Title: SNRPC U1 small nuclear ribonucleoprotein C, Equus caballus

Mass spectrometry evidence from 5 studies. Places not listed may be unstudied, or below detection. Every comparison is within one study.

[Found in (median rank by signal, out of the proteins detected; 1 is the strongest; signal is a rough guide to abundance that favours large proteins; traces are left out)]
- superficial digital flexor tendon | #1800 of 4600 (1 study)
- articular cartilage | #1500 of 3000 (1 study)
- common digital extensor tendon | #2100 of 3800 (1 study)
- right atrium | #2000 of 3000 (1 study)
- myofibroblasts | #2100 of 3200 (1 study)
- left atrium | #2100 of 3100 (1 study)
- deep digital flexor tendon | #2500 of 3900 (1 study)
- right ventricle | #3000 of 4600 (1 study)